# Galectin-3-binding protein (B4DVE1) in Homo sapiens

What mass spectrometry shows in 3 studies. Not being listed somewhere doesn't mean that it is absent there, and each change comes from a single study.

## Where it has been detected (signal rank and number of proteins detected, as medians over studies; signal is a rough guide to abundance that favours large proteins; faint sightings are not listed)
- vagina (microbial community with Homo sapiens) | rank 200 of 520 (1 study)
- blood platelets | rank 1600 of 4100 (1 study)
- gingival fibroblasts (Homo sapiens with Human alphaherpesvirus 1) | rank 2900 of 5200 (1 study)

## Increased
- HSV-1 infection 36 h vs 0 h [human gingival fibroblasts cultured in vitro]: 1.8-fold (n=3)
- HSV-1 infection 48 h vs 0 h [human gingival fibroblasts cultured in vitro]: 2-fold (n=3)
- HSV-1 infection 72 h vs 0 h [human gingival fibroblasts cultured in vitro]: 2.5-fold (n=3)